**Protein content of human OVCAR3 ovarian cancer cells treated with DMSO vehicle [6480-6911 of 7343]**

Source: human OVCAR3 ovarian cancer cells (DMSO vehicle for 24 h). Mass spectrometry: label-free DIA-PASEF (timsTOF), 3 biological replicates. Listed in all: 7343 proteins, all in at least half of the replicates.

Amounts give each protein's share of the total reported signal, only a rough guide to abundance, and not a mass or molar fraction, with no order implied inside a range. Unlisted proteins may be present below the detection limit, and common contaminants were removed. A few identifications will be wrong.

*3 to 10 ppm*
* ABRAXAS2 (BRISC complex subunit Abraxas 2)
* ACBD6 (Acyl-CoA-binding domain-containing protein 6)
* ADCY3 (Adenylate cyclase type 3)
* ADCY9 (Adenylate cyclase type 9)
* AGO1 (Protein argonaute-1)
* ALAD (Delta-aminolevulinic acid dehydratase)
* ALG14 (UDP-N-acetylglucosamine transferase subunit ALG14)
* ANTKMT (Adenine nucleotide translocase lysine N-methyltransferase)
* AP1S2 (AP-1 complex subunit sigma-2)
* AP5B1 (AP-5 complex subunit beta-1)
* AP5M1 (AP-5 complex subunit mu-1)
* AP5S1 (AP-5 complex subunit sigma-1)
* APAF1 (Apoptotic protease-activating factor 1)
* APBB1 (Amyloid beta precursor protein binding family B member 1)
* APBB2 (Amyloid beta precursor protein binding family B member 2)
* APC (Adenomatous polyposis coli protein)
* APH1A (Gamma-secretase subunit APH-1A)
* ARAP3 (Arf-GAP with Rho-GAP domain, ANK repeat and PH domain-containing protein 3)
* ARFRP1 (ADP-ribosylation factor-related protein 1)
* ARHGAP18 (Rho GTPase-activating protein 18)
* ARHGAP27 (Rho GTPase-activating protein 27)
* ARHGAP5 (Rho GTPase-activating protein 5)
* ARHGDIB (Rho GDP-dissociation inhibitor 2)
* ARHGEF10 (Rho guanine nucleotide exchange factor 10)
* ARHGEF12 (Rho guanine nucleotide exchange factor 12)
* ARHGEF28 (Rho guanine nucleotide exchange factor 28)
* ARIH2 (E3 ubiquitin-protein ligase ARIH2)
* ARMC9 (LisH domain-containing protein ARMC9)
* ARMCX2 (Armadillo repeat-containing X-linked protein 2)
* ARR3 (Arrestin-C)
* ATG2A (Autophagy-related protein 2 homolog A)
* ATG5 (Autophagy protein 5)
* ATP6V0C (V-type proton ATPase 16 kDa proteolipid subunit c)
* ATP8B1 (Phospholipid-transporting ATPase IC)
* ATPSCKMT (ATP synthase subunit C lysine N-methyltransferase)
* ATXN7 (Ataxin-7)
* B3GALNT2 (UDP-GalNAc:beta-1,3-N-acetylgalactosaminyltransferase 2)
* BACH1 (Transcription regulator protein BACH1)
* BAG1 (BAG family molecular chaperone regulator 1)
* BANP (Protein BANP)
* BCORL1 (BCL-6 corepressor-like protein 1)
* BCR (Breakpoint cluster region protein)
* BDH2 (Dehydrogenase/reductase SDR family member 6)
* BET1 (BET1 homolog)
* BET1L (BET1-like protein)
* BIN3 (Bridging integrator 3)
* BLOC1S1 (Biogenesis of lysosome-related organelles complex 1 subunit 1)
* BMPR1A (Bone morphogenetic protein receptor type-1A)
* BPGM (Bisphosphoglycerate mutase)
* BRMS1L (Breast cancer metastasis-suppressor 1-like protein)
* BTN3A3 (Butyrophilin subfamily 3 member A3)
* C15orf40 (UPF0235 protein C15orf40)
* C2CD2L (Phospholipid transfer protein C2CD2L)
* CA12 (Carbonic anhydrase 12)
* CAMKK2 (Calcium/calmodulin-dependent protein kinase kinase 2)
* CAPN15 (Calpain-15)
* CARNMT1 (Carnosine N-methyltransferase)
* CASP9 (Caspase-9)
* CASTOR2 (Cytosolic arginine sensor for mTORC1 subunit 2)
* CBX2 (Chromobox protein homolog 2)
* CCDC32 (Coiled-coil domain-containing protein 32)
* CCDC34 (Coiled-coil domain-containing protein 34)
* CCDC85C (Coiled-coil domain-containing protein 85C)
* CCNC (Cyclin-C)
* CDC34 (Ubiquitin-conjugating enzyme E2 R1)
* CDC45 (Cell division control protein 45 homolog)
* CDK16 (Cyclin-dependent kinase 16)
* CDK18 (Cyclin-dependent kinase 18)
* CEP192 (Centrosomal protein of 192 kDa)
* CEP41 (Centrosomal protein of 41 kDa)
* CEP43 (Centrosomal protein 43)
* CEP76 (Centrosomal protein of 76 kDa)
* CFAP97 (Cilia- and flagella-associated protein 97)
* CHAC2 (Glutathione-specific gamma-glutamylcyclotransferase 2)
* CHKA (Choline kinase alpha)
* CHMP4C (Charged multivesicular body protein 4c)
* CHMP6 (Charged multivesicular body protein 6)
* CHTF8 (Chromosome transmission fidelity protein 8 homolog)
* CLSPN (Claspin)
* CNOT4 (CCR4-NOT transcription complex subunit 4)
* CNOT7 (CCR4-NOT transcription complex subunit 7)
* CNTNAP1 (Contactin-associated protein 1)
* COL1A1 (Collagen alpha-1(I) chain)
* COL5A2 (Collagen alpha-2(V) chain)
* COMMD6 (COMM domain-containing protein 6)
* COMMD9 (COMM domain-containing protein 9)
* COQ10B (Coenzyme Q-binding protein COQ10 homolog B, mitochondrial)
* CREB3L2 (Cyclic AMP-responsive element-binding protein 3-like protein 2)
* CRIP1 (Cysteine-rich protein 1)
* CRTC2 (CREB-regulated transcription coactivator 2)
* CTDSP1 (Carboxy-terminal domain RNA polymerase II polypeptide A small phosphatase 1)
* CTTNBP2NL (CTTNBP2 N-terminal-like protein)
* CYTH1 (Cytohesin-1)
* DAB2 (Disabled homolog 2)
* DAB2IP (Disabled homolog 2-interacting protein)
* DCAF10 (DDB1- and CUL4-associated factor 10)
* DCAF12 (DDB1- and CUL4-associated factor 12)
* DCP2 (m7GpppN-mRNA hydrolase)
* DCUN1D5 (DCN1-like protein 5)
* DDX59 (Probable ATP-dependent RNA helicase DDX59)
* DMXL1 (DmX-like protein 1)
* DNAAF2 (Protein kintoun)
* DNAJC15 (DnaJ homolog subfamily C member 15)
* DNAJC6 (Auxilin)
* DNASE1L1 (Deoxyribonuclease-1-like 1)
* DNMT3B (DNA (cytosine-5)-methyltransferase 3B)
* DOCK11 (Dedicator of cytokinesis protein 11)
* DOCK5 (Dedicator of cytokinesis protein 5)
* DPCD (Protein DPCD)
* DPH7 (Diphthine methyltransferase)
* DPP8 (Dipeptidyl peptidase 8)
* DPY19L1 (Protein C-mannosyl-transferase DPY19L1)
* DTL (Denticleless protein homolog)
* DVL2 (Segment polarity protein dishevelled homolog DVL-2)
* DYNC2I2 (Cytoplasmic dynein 2 intermediate chain 2)
* EDRF1 (Erythroid differentiation-related factor 1)
* EEF1AKMT4 (EEF1A lysine methyltransferase 4)
* EFNA1 (Ephrin-A1)
* EFNB2 (Ephrin-B2)
* EGFL7 (Epidermal growth factor-like protein 7)
* EIF1B (Eukaryotic translation initiation factor 1b)
* EIF4EBP1 (Eukaryotic translation initiation factor 4E-binding protein 1)
* ELF1 (ETS-related transcription factor Elf-1)
* EPDR1 (Mammalian ependymin-related protein 1)
* ERCC1 (DNA excision repair protein ERCC-1)
* ERF (ETS domain-containing transcription factor ERF)
* ERICH5 (Glutamate-rich protein 5)
* EXO1 (Exonuclease 1)
* FAM118B (Protein FAM118B)
* FAM210B (Protein FAM210B, mitochondrial)
* FAM76B (Protein FAM76B)
* FAM83G (Protein FAM83G)
* FANCA (Fanconi anemia group A protein)
* FER (Tyrosine-protein kinase Fer)
* FHL3 (Four and a half LIM domains protein 3)
* FIG4 (Polyphosphoinositide phosphatase)
* FKBP7 (Peptidyl-prolyl cis-trans isomerase FKBP7)
* FKRP (Ribitol 5-phosphate transferase FKRP)
* FMNL1 (Formin-like protein 1)
* FN3K (Fructosamine-3-kinase)
* FN3KRP (Ketosamine-3-kinase)
* FPGT (Fucose-1-phosphate guanylyltransferase)
* FRMD6 (FERM domain-containing protein 6)
* FURIN (Furin)
* GABPB1 (GA-binding protein subunit beta-1)
* GALNT4 (Polypeptide N-acetylgalactosaminyltransferase 4)
* GAMT (Guanidinoacetate N-methyltransferase)
* GAN (Gigaxonin)
* GCAT (2-amino-3-ketobutyrate coenzyme A ligase, mitochondrial)
* GGNBP2 (Gametogenetin-binding protein 2)
* GIT2 (ARF GTPase-activating protein GIT2)
* GMPR (GMP reductase 1)
* GNA12 (Guanine nucleotide-binding protein subunit alpha-12)
* GNAO1 (Guanine nucleotide-binding protein G(o) subunit alpha)
* GNB1L (Guanine nucleotide-binding protein subunit beta-like protein 1)
* GON7 (EKC/KEOPS complex subunit GON7)
* GPATCH11 (G patch domain-containing protein 11)
* GPATCH2 (G patch domain-containing protein 2)
* GPX4 (Phospholipid hydroperoxide glutathione peroxidase GPX4)
* GRB10 (Growth factor receptor-bound protein 10)
* GRK6 (G protein-coupled receptor kinase 6)
* GSKIP (GSK3B-interacting protein)
* GSTCD (Glutathione S-transferase C-terminal domain-containing protein)
* HAUS7 (HAUS augmin-like complex subunit 7)
* HCFC2 (Host cell factor 2)
* HDAC6 (Protein deacetylase HDAC6)
* HECTD3 (E3 ubiquitin-protein ligase HECTD3)
* HECTD4 (Probable E3 ubiquitin-protein ligase HECTD4)
* HIKESHI (Protein Hikeshi)
* IAH1 (Isoamyl acetate-hydrolyzing esterase 1 homolog)
* IFI44 (Interferon-induced protein 44)
* IFIT1 (Antiviral innate immune response effector IFIT1)
* IFNGR1 (Interferon gamma receptor 1)
* IFRD1 (Interferon-related developmental regulator 1)
* IFRD2 (Interferon-related developmental regulator 2)
* IFT74 (Intraflagellar transport protein 74 homolog)
* INPP5B (Type II inositol 1,4,5-trisphosphate 5-phosphatase)
* IPO13 (Importin-13)
* IQGAP2 (Ras GTPase-activating-like protein IQGAP2)
* IRAK1 (Interleukin-1 receptor-associated kinase 1)
* ITFG2 (KICSTOR complex protein ITFG2)
* ITGA7 (Integrin alpha-7)
* ITGB6 (Integrin beta-6)
* JADE1 (Protein Jade-1)
* JUN (Transcription factor Jun)
* KBTBD6 (Kelch repeat and BTB domain-containing protein 6)
* KCNK1 (Potassium channel subfamily K member 1)
* KCTD3 (BTB/POZ domain-containing protein KCTD3)
* KDELR2 (ER lumen protein-retaining receptor 2)
* KDM1B (Lysine-specific histone demethylase 2)
* KIF13A (Kinesin-like protein KIF13A)
* KIF18A (Kinesin-like protein KIF18A)
* KIF18B (Kinesin-like protein KIF18B)
* KLHDC2 (Kelch domain-containing protein 2)
* KLHL12 (Kelch-like protein 12)
* KLHL15 (Kelch-like protein 15)
* KLHL36 (Kelch-like protein 36)
* KLHL7 (Kelch-like protein 7)
* KMT5A (N-lysine methyltransferase KMT5A)
* LIAS (Lipoyl synthase, mitochondrial)
* LIN54 (Protein lin-54 homolog)
* LMBRD2 (G-protein coupled receptor-associated protein LMBRD2)
* LPIN1 (Phosphatidate phosphatase LPIN1)
* LRRC20 (Leucine-rich repeat-containing protein 20)
* LRRC42 (Leucine-rich repeat-containing protein 42)
* LSM10 (U7 snRNA-associated Sm-like protein LSm10)
* LTBR (Tumor necrosis factor receptor superfamily member 3)
* LYSMD3 (LysM and putative peptidoglycan-binding domain-containing protein 3)
* MADD (MAP kinase-activating death domain protein)
* MAGED1 (Melanoma-associated antigen D1)
* MALT1 (Mucosa-associated lymphoid tissue lymphoma translocation protein 1)
* MAN2A2 (Alpha-mannosidase 2x)
* MAP3K7 (Mitogen-activated protein kinase kinase kinase 7)
* MAPK9 (Mitogen-activated protein kinase 9)
* MAPKAP1 (Target of rapamycin complex 2 subunit MAPKAP1)
* MARK1 (Serine/threonine-protein kinase MARK1)
* MBP (Myelin basic protein)
* MDP1 (Magnesium-dependent phosphatase 1)
* MEF2D (Myocyte-specific enhancer factor 2D)
* METTL2B (tRNA N(3)-cytidine methyltransferase METTL2B)
* MEX3D (RNA-binding protein MEX3D)
* MFSD9 (Major facilitator superfamily domain-containing protein 9)
* Mgu (Uroporphyrinogen-III synthase)
* MINK1 (Misshapen-like kinase 1)
* MLLT3 (Protein AF-9)
* MLPH (Melanophilin)
* MMAA (Methylmalonic aciduria type A protein, mitochondrial)
* MMACHC (Cyanocobalamin reductase / alkylcobalamin dealkylase)
* MOCS3 (Adenylyltransferase and sulfurtransferase MOCS3)
* MPP2 (MAGUK p55 subfamily member 2)
* MRC2 (C-type mannose receptor 2)
* MRPS21 (Small ribosomal subunit protein bS21m)
* MSRB2 (Methionine-R-sulfoxide reductase B2, mitochondrial)
* MTMR6 (Phosphatidylinositol-3,5-bisphosphate 3-phosphatase MTMR6)
* MTMR9 (Myotubularin-related protein 9)
* MVK (Mevalonate kinase)
* MYH7 (Myosin-7)
* NAA16 (N-alpha-acetyltransferase 16, NatA auxiliary subunit)
* NAGPA (N-acetylglucosamine-1-phosphodiester alpha-N-acetylglucosaminidase)
* NCOA3 (Nuclear receptor coactivator 3)
* NET1 (Neuroepithelial cell-transforming gene 1 protein)
* NLGN2 (Neuroligin-2)
* NMES1 (Normal mucosa of esophagus-specific gene 1 protein)
* NMRAL1 (NmrA-like family domain-containing protein 1)
* NMT2 (Glycylpeptide N-tetradecanoyltransferase 2)
* NR2C2AP (Nuclear receptor 2C2-associated protein)
* NRP1 (Neuropilin-1)
* NUDT15 (Nucleotide triphosphate diphosphatase NUDT15)
* NUDT4 (Diphosphoinositol polyphosphate phosphohydrolase 2)
* OASL (2'-5'-oligoadenylate synthase-like protein)
* OBI1 (ORC ubiquitin ligase 1)
* OFD1 (Centriole and centriolar satellite protein OFD1)
* OPHN1 (Oligophrenin-1)
* OPTN (Optineurin)
* OXLD1 (Oxidoreductase-like domain-containing protein 1)
* PAIP2 (Polyadenylate-binding protein-interacting protein 2)
* PAN3 (PAN2-PAN3 deadenylation complex subunit PAN3)
* PCDH1 (Protocadherin-1)
* PDE4DIP (Myomegalin)
* PDPK1 (3-phosphoinositide-dependent protein kinase 1)
* PFKFB4 (6-phosphofructo-2-kinase/fructose-2,6-bisphosphatase 4)
* PIGH (Phosphatidylinositol N-acetylglucosaminyltransferase subunit H)
* PIGX (GPI alpha-1,4-mannosyltransferase I, stabilizing subunit)
* PIKFYVE (1-phosphatidylinositol 3-phosphate 5-kinase)
* PKD2 (Polycystin-2)
* PLEK2 (Pleckstrin-2)
* PLEKHH3 (Pleckstrin homology domain-containing family H member 3)
* PLIN4 (Perilipin-4)
* PLPP1 (Phospholipid phosphatase 1)
* PLPP3 (Phospholipid phosphatase 3)
* PMS1 (PMS1 protein homolog 1)
* PNISR (Arginine/serine-rich protein PNISR)
* POC1A (POC1 centriolar protein homolog A)
* PODXL2 (Podocalyxin-like protein 2)
* POLR3K (DNA-directed RNA polymerase III subunit RPC10)
* PPDPF (Pancreatic progenitor cell differentiation and proliferation factor)
* PPM1F (Protein phosphatase 1F)
* PPP2R3A (Serine/threonine-protein phosphatase 2A regulatory subunit B'' subunit alpha)
* PPT2 (Lysosomal thioesterase PPT2)
* PPTC7 (Protein phosphatase PTC7 homolog)
* PRDM10 (PR domain zinc finger protein 10)
* PROS1 (Vitamin K-dependent protein S)
* PRPSAP1 (Phosphoribosyl pyrophosphate synthase-associated protein 1)
* PSD3 (PH and SEC7 domain-containing protein 3)
* PSRC1 (Proline/serine-rich coiled-coil protein 1)
* PTER (N-acetyltaurine hydrolase)
* PUDP (Pseudouridine-5'-phosphatase)
* PYCARD (Apoptosis-associated speck-like protein containing a CARD)
* RAB11FIP2 (Rab11 family-interacting protein 2)
* RABGEF1 (Rab5 GDP/GTP exchange factor)
* RABGGTA (Geranylgeranyl transferase type-2 subunit alpha)
* RAD54B (DNA repair and recombination protein RAD54B)
* RAD9A (Cell cycle checkpoint control protein RAD9A)
* RASA2 (Ras GTPase-activating protein 2)
* RBFA (Putative ribosome-binding factor A, mitochondrial)
* RBSN (Rabenosyn-5)
* RELCH (RAB11-binding protein RELCH)
* RFXANK (DNA-binding protein RFXANK)
* RGPD5 (RANBP2-like and GRIP domain-containing protein 5/6)
* RHPN2 (Rhophilin-2)
* RIMOC1 (RAB7A-interacting MON1-CCZ1 complex subunit 1)
* RIPOR1 (Rho family-interacting cell polarization regulator 1)
* RMI1 (RecQ-mediated genome instability protein 1)
* RNASEH2B (Ribonuclease H2 subunit B)
* RNF10 (E3 ubiquitin-protein ligase RNF10)
* RNF11 (RING finger protein 11)
* RNF123 (E3 ubiquitin-protein ligase RNF123)
* RNF14 (E3 ubiquitin-protein ligase RNF14)
* RNF167 (E3 ubiquitin-protein ligase RNF167)
* RNF168 (E3 ubiquitin-protein ligase RNF168)
* RNF31 (E3 ubiquitin-protein ligase RNF31)
* RPL22L1 (Ribosomal protein eL22-like)
* RPP14 (Ribonuclease P protein subunit p14)
* RPS6KB2 (Ribosomal protein S6 kinase beta-2)
* RTL8B (Retrotransposon Gag-like protein 8B)
* RWDD4 (RWD domain-containing protein 4)
* SAC3D1 (SAC3 domain-containing protein 1)
* SAMD9 (Sterile alpha motif domain-containing protein 9)
* SAV1 (Protein salvador homolog 1)
* SBF2 (Myotubularin-related protein 13)
* SCEL (Sciellin)
* SDHAF3 (Succinate dehydrogenase assembly factor 3, mitochondrial)
* SECISBP2 (Selenocysteine insertion sequence-binding protein 2)
* SELENOH (Selenoprotein H)
* SEMA3F (Semaphorin-3F)
* SEMA4B (Semaphorin-4B)
* SEPHS2 (Selenide, water dikinase 2)
* SETD9 (SET domain-containing protein 9)
* SGMS1 (Phosphatidylcholine:ceramide cholinephosphotransferase 1)
* SGSH (N-sulphoglucosamine sulphohydrolase)
* SH3KBP1 (SH3 domain-containing kinase-binding protein 1)
* SHKBP1 (SH3KBP1-binding protein 1)
* SHROOM3 (Protein Shroom3)
* SIMC1 (SUMO-interacting motif-containing protein 1)
* SIPA1 (Signal-induced proliferation-associated protein 1)
* SIRPA (Tyrosine-protein phosphatase non-receptor type substrate 1)
* SIX1 (Homeobox protein SIX1)
* SLAIN2 (SLAIN motif-containing protein 2)
* SLC15A4 (Solute carrier family 15 member 4)
* SLC25A40 (Mitochondrial glutathione transporter SLC25A40)
* SLC31A1 (High affinity copper uptake protein 1)
* SMAD3 (Mothers against decapentaplegic homolog 3)
* SMG9 (Nonsense-mediated mRNA decay factor SMG9)
* SMYD2 (N-lysine methyltransferase SMYD2)
* SNAP47 (Synaptosomal-associated protein 47)
* SNAPC1 (snRNA-activating protein complex subunit 1)
* SNCA (Alpha-synuclein)
* SNRNP25 (U11/U12 small nuclear ribonucleoprotein 25 kDa protein)
* SNRNP35 (U11/U12 small nuclear ribonucleoprotein 35 kDa protein)
* SNTA1 (Alpha-1-syntrophin)
* SOX5 (Transcription factor SOX-5)
* SP1 (Transcription factor Sp1)
* SPAST (Spastin)
* SPIRE1 (Protein spire homolog 1)
* SPRED2 (Sprouty-related, EVH1 domain-containing protein 2)
* SPRY2 (Protein sprouty homolog 2)
* SPRY4 (Protein sprouty homolog 4)
* SREBF2 (Sterol regulatory element-binding protein 2)
* SREK1IP1 (Protein SREK1IP1)
* ST3GAL1 (CMP-N-acetylneuraminate-beta-galactosamide-alpha-2,3-sialyltransferase 1)
* STARD3NL (STARD3 N-terminal-like protein)
* STARD7 (StAR-related lipid transfer protein 7, mitochondrial)
* STAT6 (Signal transducer and activator of transcription 6)
* STING1 (Stimulator of interferon genes protein)
* STK10 (Serine/threonine-protein kinase 10)
* STK39 (STE20/SPS1-related proline-alanine-rich protein kinase)
* STXBP6 (Syntaxin-binding protein 6)
* SUCO (SUN domain-containing ossification factor)
* SUMF1 (Formylglycine-generating enzyme)
* SUSD5 (Sushi domain-containing protein 5)
* SYTL4 (Synaptotagmin-like protein 4)
* SZRD1 (SUZ RNA-binding domain-containing)
* TAF5L (TAF5-like RNA polymerase II p300/CBP-associated factor-associated factor 65 kDa subunit 5L)
* TAOK2 (Serine/threonine-protein kinase TAO2)
* TAOK3 (Serine/threonine-protein kinase TAO3)
* TARBP1 (tRNA (guanosine(18)-2'-O)-methyltransferase TARBP1)
* TARS3 (Threonine--tRNA ligase 2, cytoplasmic)
* TBC1D13 (TBC1 domain family member 13)
* TBCC (Tubulin-specific chaperone C)
* TDP2 (Tyrosyl-DNA phosphodiesterase 2)
* TDRD3 (Tudor domain-containing protein 3)
* TENT5A (Terminal nucleotidyltransferase 5A)
* TLR3 (Toll-like receptor 3)
* TMEM115 (Transmembrane protein 115)
* TMEM263 (Transmembrane protein 263)
* TNC (Tenascin)
* TNFRSF1A (Tumor necrosis factor receptor superfamily member 1A)
* TNFRSF21 (Tumor necrosis factor receptor superfamily member 21)
* TOR4A (Torsin-4A)
* TRAF6 (TNF receptor-associated factor 6)
* TRAF7 (E3 ubiquitin-protein ligase TRAF7)
* TRAPPC6A (Trafficking protein particle complex subunit 6A)
* TRIM14 (Tripartite motif-containing protein 14)
* TRMT10A (tRNA methyltransferase 10 homolog A)
* TRMT13 (tRNA:m(4)X modification enzyme TRM13 homolog)
* TSEN15 (tRNA-splicing endonuclease subunit Sen15)
* TSEN2 (tRNA-splicing endonuclease subunit Sen2)
* TSR3 (18S rRNA aminocarboxypropyltransferase)
* TTC14 (Tetratricopeptide repeat protein 14)
* TTC5 (Tetratricopeptide repeat protein 5)
* TTC7A (Tetratricopeptide repeat protein 7A)
* TTLL5 (Tubulin polyglutamylase TTLL5)
* TYMP (Thymidine phosphorylase)
* TYW3 (tRNA wybutosine-synthesizing protein 3 homolog)
* UBE2E1 (Ubiquitin-conjugating enzyme E2 E1)
* UBE2F (NEDD8-conjugating enzyme UBE2F)
* UBL3 (Ubiquitin-like protein 3)
* UBXN8 (UBX domain-containing protein 8)
* UNK (RING finger protein unkempt homolog)
* UPP1 (Uridine phosphorylase 1)
* UQCC5 (Ubiquinol-cytochrome c reductase complex assembly factor 5)
* URGCP (Up-regulator of cell proliferation)
* VEZF1 (Vascular endothelial zinc finger 1)
* VPS13D (Intermembrane lipid transfer protein VPS13D)
* VPS39 (Vam6/Vps39-like protein)
* VPS51 (Vacuolar protein sorting-associated protein 51 homolog)
* WDR13 (WD repeat-containing protein 13)
* WDR20 (WD repeat-containing protein 20)
* WDR47 (WD repeat-containing protein 47)
* WDR62 (WD repeat-containing protein 62)
* WDR83 (WD repeat domain-containing protein 83)
* WDSUB1 (WD repeat, SAM and U-box domain-containing protein 1)
* WEE1 (Wee1-like protein kinase)
* XYLB (Xylulose kinase)
* ZC3H3 (Zinc finger CCCH domain-containing protein 3)
* ZCCHC4 (rRNA N(6)-adenosine-methyltransferase ZCCHC4)
* ZCCHC9 (Zinc finger CCHC domain-containing protein 9)
* ZFAND5 (AN1-type zinc finger protein 5)
* ZFYVE1 (Zinc finger FYVE domain-containing protein 1)
* ZNF330 (Zinc finger protein 330)
* ZNF8 (Zinc finger protein 8)
* ZNF845 (Zinc finger protein 845)